# Intracellular metabolites in human BT-474 breast cancer cells after 24 h of 15 µM C75 versus vehicle

C75 is a synthetic lactone commonly used as a fatty acid synthase (FASN) inhibitor. FASN condenses acetyl-CoA and malonyl-CoA into palmitate. The study found that several commonly used FASN inhibitors do not reproduce the metabolic signature of FASN inhibition. BT-474 HER2-amplified breast cancer cells were given 15 µM C75 or DMSO for 24 h, and methanol extracts of the cells were measured by targeted HILIC tandem mass spectrometry in negative ion mode.

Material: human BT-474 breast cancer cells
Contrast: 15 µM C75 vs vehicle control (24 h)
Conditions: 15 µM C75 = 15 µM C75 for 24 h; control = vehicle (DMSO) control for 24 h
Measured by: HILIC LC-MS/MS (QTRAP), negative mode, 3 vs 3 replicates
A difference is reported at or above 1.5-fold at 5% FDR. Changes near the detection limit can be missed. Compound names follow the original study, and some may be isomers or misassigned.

Of 46 compounds compared, 1 was higher and none lower in “15 µM C75” than in “control”.

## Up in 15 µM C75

| compound | factor | consistent replicates | q |
| --- | --- | --- | --- |
| Lauroyl-CoA | 2.1x | 3/3 | 0.01 |

Lauroyl-CoA, a scarce medium-chain acyl-CoA, rises 2.1-fold. Malonyl-CoA and succinyl-CoA, which would be expected to build up if FASN were blocked, do not show up as changed.